## Rattus norvegicus Crybb3 Beta-crystallin B3

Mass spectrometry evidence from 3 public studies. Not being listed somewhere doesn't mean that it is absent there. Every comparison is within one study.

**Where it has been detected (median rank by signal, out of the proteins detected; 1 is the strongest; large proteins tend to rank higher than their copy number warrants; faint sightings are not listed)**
- retina: #360 of 690 (1 study)
- INS-1E cells: #2500 of 10000 (1 study)
- INS-1 832/13 cells: #1500 of 3200 (1 study)

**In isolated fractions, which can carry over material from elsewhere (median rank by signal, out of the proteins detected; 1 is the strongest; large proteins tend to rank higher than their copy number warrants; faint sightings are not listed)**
- INS-1E cells, cytoplasm: #1200 of 6800 (1 study)

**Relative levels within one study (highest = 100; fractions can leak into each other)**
- fractions of INS-1E cells: cytoplasm 100, whole 28, membranes 1, nucleus 1

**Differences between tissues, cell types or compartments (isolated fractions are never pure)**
- Rattus norvegicus INS-1E cells | cytoplasm vs total lysate | 2.2× higher (n=3)
- Rattus norvegicus INS-1E cells | membrane fraction vs total lysate | 34× lower (n=3)
- Rattus norvegicus INS-1E cells | nucleus vs total lysate | 35× lower (n=3)